**I79_016847, Transcription factor BTF3 in Cricetulus griseus [G3I0G1]**

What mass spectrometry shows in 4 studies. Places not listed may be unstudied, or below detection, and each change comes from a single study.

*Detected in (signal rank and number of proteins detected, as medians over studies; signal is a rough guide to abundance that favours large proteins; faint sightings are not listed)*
CHO-K1GS cells; no. 730 of 4700 (1 study)
CHO-K1 cells; no. 1100 of 4400 (3 studies, 800 to 1400)

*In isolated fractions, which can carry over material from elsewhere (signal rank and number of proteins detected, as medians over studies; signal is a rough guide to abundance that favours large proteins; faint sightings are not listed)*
CHO cells, subcellular fractions pooled; no. 490 of 4600 (1 study)